Os01g0159400 Os01g0159400 protein in Oryza sativa

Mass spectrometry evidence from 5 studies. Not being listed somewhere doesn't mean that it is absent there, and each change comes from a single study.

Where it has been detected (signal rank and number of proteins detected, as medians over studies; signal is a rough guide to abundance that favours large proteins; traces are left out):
  seed: #2100 of 6000 (1 study)
  shoot (Oryza sativa with Rhizoctonia solani): #2300 of 4300 (1 study)
  shoot: #2500 of 4300 (1 study)
  leaf: #3400 of 7500 (3 studies, 1800 to 4200)
  seedling: #2600 of 4200 (1 study)

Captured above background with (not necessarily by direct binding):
  pull-downs from native extracts of 2-week-old rice seedlings; pull-down from GPX1-overexpressing line vs wild type: 6× (n=3)